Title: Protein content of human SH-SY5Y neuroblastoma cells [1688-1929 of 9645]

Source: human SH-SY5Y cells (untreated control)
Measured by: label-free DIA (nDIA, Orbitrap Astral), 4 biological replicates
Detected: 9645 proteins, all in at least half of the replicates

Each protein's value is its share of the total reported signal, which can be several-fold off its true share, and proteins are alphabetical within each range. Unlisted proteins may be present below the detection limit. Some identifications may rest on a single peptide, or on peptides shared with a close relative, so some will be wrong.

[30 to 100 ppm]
AAMDC
AAMP
ABHD10
ABI2
ACOX1
ACYP1
ADISSP
ADRM1
AFG3L2
AGPS
ALDH3B1
ANAPC7
ANXA7
AP3M1
ARL1
ATF1
ATG3
ATL3
ATP13A1
ATP1A3
ATP6AP1
BOP1
BPNT2
CAPN2
CCDC12
CCDC47
CCDC51
CDIPT
CDK9
COMMD2
COPS3
COPS7B
COX7C
CSRP2
CSTF2T
CSTF3
CUL1
CUL3
CUL4B
CYP51A1
DCXR
DDB2
DFFA
DNAAF5
DNAJC2
DPYSL4
DRAP1
EIF4E
ELP3
EMC1
ENSA
ERGIC1
FAM50A
FBXL18
FKBP3
FLII
FLOT1
GABARAPL2
GALM
GCLC
GCLM
GEMIN5
GFPT1
GLYR1
GNAO1
GNAQ
GNG12
GNS
GTF2F1
HAND2
HDHD5
HECTD4
HEXB
HINT2
HPCAL1
HSPA6
HTT
HYPK
IGF2BP2
IMP4
IRF2BP2
IRF2BPL
ISY1
KIF11
KIF21A
KLC4
KRT14
LAS1L
LDAH
LNPK
LRWD1
LSG1
MAGED2
MAP2K2
MAPK1IP1L
MCRIP1
MDN1
METAP1
METAP2
METTL13
METTL3
MRPL15
MRPL24
MRPL3
MRPL37
MRPL38
MRPL46
MRPL50
MRPS16
MRPS22
MRPS35
MSN
MYCBP
MYL3
NAE1
NCAPD2
NCBP2
NCLN
NDUFA2
NDUFA9
NDUFAB1
NDUFC2
NFU1
NFYC
NIPSNAP1
NIT2
NOC3L
NOL7
NQO1
NRM
NUCKS1
NUDT3
NUP160
NUP35
NUP62
NUP85
NXF1
OGDH
OGT
OSGEP
PAF1
PAPOLA
PBK
PC
PDS5A
PDS5B
PDXP
PEF1
PELP1
PFDN4
PGM2
PHF23
PHF6
PIR
PLOD1
PMPCA
POLD1
POLDIP2
POLR2J2
POP1
PPP1R12A
PPP4R1
PPT1
PRIM1
PRIM2
PRPS1
PRPSAP1
PUS7
PYCR2
QKI
RAB3GAP2
RABL6
RALA
RAP1GDS1
RHOG
RHOT2
RP2
RPA2
RPRD1A
RRP1B
SAP18
SAP30BP
SART1
SCFD1
SEC23A
SEC63
SEPTIN10
SEPTIN6
SFXN3
SH3PXD2B
SLC16A1
SLC27A5
SLC29A1
SLC7A1
SMARCC2
SMARCE1
SNF8
SNX5
SNX9
SPC24
SPCS3
SRC
STAT1
STK26
STT3B
SUCLG1
SUCLG2
SUPT5H
SYNE1
TBCC
THOC3
THOC6
THYN1
TM9SF2
TMED4
TMED7
TMEM123
TMEM69
TMOD3
TMX3
TPD52
TRIR
TRMT112
TSFM
TSG101
TTC9C
UBE2R2
UBE2S
UBLCP1
UCK2
UFL1
UNC119B
UTP14A
VPS29
VRK1
WDR3
WDR5
WFIKKN2
XPO7
ZC3H15
ZFR
ZNF326